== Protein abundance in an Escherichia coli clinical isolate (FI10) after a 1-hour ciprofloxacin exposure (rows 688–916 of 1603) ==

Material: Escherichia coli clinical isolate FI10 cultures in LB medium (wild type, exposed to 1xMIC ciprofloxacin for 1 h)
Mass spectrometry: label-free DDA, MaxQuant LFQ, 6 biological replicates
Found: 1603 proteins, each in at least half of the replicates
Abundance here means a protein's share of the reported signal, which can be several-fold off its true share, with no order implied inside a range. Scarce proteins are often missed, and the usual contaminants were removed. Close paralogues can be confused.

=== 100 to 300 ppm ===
betB
cyaY
degQ
dsbC
emrA
emrR
fadD
FAZ83_00810
FAZ83_02475
FAZ83_06085
FAZ83_09320
FAZ83_09865
FAZ83_11380
FAZ83_11610
FAZ83_12175
FAZ83_17810
FAZ83_18300
FAZ83_18980
FAZ83_20405
FAZ83_20520
FAZ83_21155
FAZ83_22310
FAZ83_22795
FAZ83_24130
fdx
fecB
gloA
ispH
nrdD
pcnB
pflA
pqiB
prmA
purR
rbsK
rfaF
rof
rsgA
rsmB
rsmH
speG
tolQ
tsaD
ttcA
wecC
yhbY
zipA

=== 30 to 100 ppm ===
acnA
argR
aroA
aroC
basR
btsT
cirA
codA
corC
cpdB
csdE
cysE
cysI
cysJ
dapB
dapE
dhaM
dusA
edd
exbD
fadR
FAZ83_00035
FAZ83_00600
FAZ83_00685
FAZ83_01140
FAZ83_01495
FAZ83_01620
FAZ83_01625
FAZ83_02245
FAZ83_02270
FAZ83_02465
FAZ83_02490
FAZ83_02655
FAZ83_02970
FAZ83_03000
FAZ83_03075
FAZ83_03195
FAZ83_03995
FAZ83_04055
FAZ83_04115
FAZ83_04550
FAZ83_04835
FAZ83_05300
FAZ83_05485
FAZ83_06185
FAZ83_06220
FAZ83_06790
FAZ83_07280
FAZ83_08465
FAZ83_09830
FAZ83_10145
FAZ83_10835
FAZ83_11265
FAZ83_11375
FAZ83_11770
FAZ83_12020
FAZ83_12045
FAZ83_12930
FAZ83_13125
FAZ83_13375
FAZ83_14420
FAZ83_14725
FAZ83_14885
FAZ83_15075
FAZ83_16870
FAZ83_16955
FAZ83_17465
FAZ83_17915
FAZ83_17985
FAZ83_18365
FAZ83_18435
FAZ83_18630
FAZ83_18930
FAZ83_18985
FAZ83_19525
FAZ83_20265
FAZ83_23655
fepA
fkpB
folA
frdA
frsA
ftsE
fumC
gcvT
glnB
glnQ
hemN
hisB
hisG
iadA
ibpA
ilvD
ilvE
ispA
kdsC
kdsD
lexA
lipB
lldD
lolB
lpoB
lptA
lptE
lpxC
lpxD
lrp
ltaE
malQ
mdaB
mgtA
minE
mlaA
mlaB
mlaF
mltA
modE
mrcA
mscM
murF
murG
mutL
nadC
nagA
nagE
narJ
nudE
nupC
osmC
pdhR
pdxH
pdxY
pepE
pncB
pntB
prfA
proX
purC
purM
putA
pyrC
queE
recN
rfbB
ribB
rlmE
rlmM
rluC
rluF
rnt
robA
rraA
rsmE
rsmI
secG
selB
slmA
smpB
solA
sseB
sufC
thiL
thrC
trkA
truA
truB
tsaC
ubiB
uspE
uvrY
wrbA
ybaK
ybiV
ycbX
ychN
ydcY
yecA
ygiW
yigL
yraP
zapD
zntA